**ZMO1019, Deoxyhypusine synthase-like protein, Zymomonas mobilis**

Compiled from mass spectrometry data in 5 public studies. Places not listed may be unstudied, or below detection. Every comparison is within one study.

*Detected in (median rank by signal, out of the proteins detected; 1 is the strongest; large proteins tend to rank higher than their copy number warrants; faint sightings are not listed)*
* cultured cells — #73 of 1500 (5 studies, 54 to 100)

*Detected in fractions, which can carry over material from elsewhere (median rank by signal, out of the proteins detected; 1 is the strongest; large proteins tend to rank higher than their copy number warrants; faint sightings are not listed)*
* cultured cells, culture medium — #78 of 1200 (1 study)

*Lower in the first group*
* cellobiose-adapted growth vs glucose growth [extracellular fraction (culture supernatant) of Zymomonas mobilis ZM4 expressing Caulobacter crescentus glycosyl hydrolase GH3]: 2.1-fold (n=3)
* sucrose-adapted growth vs glucose growth [extracellular fraction (culture supernatant) of Zymomonas mobilis ZM4 expressing Caulobacter crescentus glycosyl hydrolase GH3]: 1.6-fold (n=3)
* 100% hydrolysate vs minimal medium [Zymomonas mobilis ZM4 cultures grown anaerobically]: 2-fold (n=3)